## l(2)gl Lethal(2) giant larvae protein, Drosophila melanogaster

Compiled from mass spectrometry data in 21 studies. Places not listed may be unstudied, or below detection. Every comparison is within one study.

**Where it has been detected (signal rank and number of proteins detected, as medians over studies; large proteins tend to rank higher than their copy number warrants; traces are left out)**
* S2R+ cells [rank 660 of 4200 (1 study)]
* prepupa [rank 970 of 6900 (1 study)]
* trachea [rank 390 of 700 (1 study)]
* larva [rank 1100 of 5100 (2 studies, 940 to 1200)]
* midgut [rank 580 of 1400 (3 studies, 150 to 740)]
* head [rank 1200 of 4600 (4 studies, 490 to 1800)]
* female reproductive tract [rank 750 of 1700 (1 study)]
* whole body [rank 1000 of 3100 (3 studies, 480 to 1800)]
* S2 cells (Drosophila melanogaster with Cricket paralysis virus) [rank 820 of 1400 (1 study)]
* S2 cells [rank 930 of 1400 (1 study)]
* preblastoderm embryo extract [rank 1300 of 2500 (1 study)]
* testis [rank 2000 of 5700 (1 study)]

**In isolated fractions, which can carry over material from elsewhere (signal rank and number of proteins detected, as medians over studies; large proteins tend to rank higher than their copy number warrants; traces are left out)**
* L2-4 cells, chromatin [rank 750 of 3400 (1 study)]
* L2-4 cells, soluble nuclear extract [rank 1100 of 3800 (1 study)]

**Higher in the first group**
* POLγ exonuclease-deficient mtDNA mutator vs tamas wild-type control — fat body of third instar Drosophila melanogaster larvae — 2.1× (n=4)
* P. entomophila infection (6 h) vs uninfected — dissected guts of adult male Drosophila melanogaster — 1.6× (n=5)
* P. entomophila infection (16 h) vs uninfected — dissected guts of adult male Drosophila melanogaster — 1.7× (n=5)
* P. entomophila infection (16 h) vs uninfected — dissected guts of adult female Drosophila melanogaster — 3.7× (n=5)

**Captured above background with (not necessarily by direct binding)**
* formaldehyde crosslinked vs non-crosslinked — oligo-dT polyA+ RNA pull-downs from Drosophila S2 cells — quantified only in FA (n=3)
* dSTING-MiniTurbo pull-down vs EGFP control — streptavidin pull-downs of biotinylated proteins from Drosophila S2 cells — 2.7× (n=6)

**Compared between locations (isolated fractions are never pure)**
* jump muscle vs flight muscle — Drosophila melanogaster — 1.4× lower (n=2)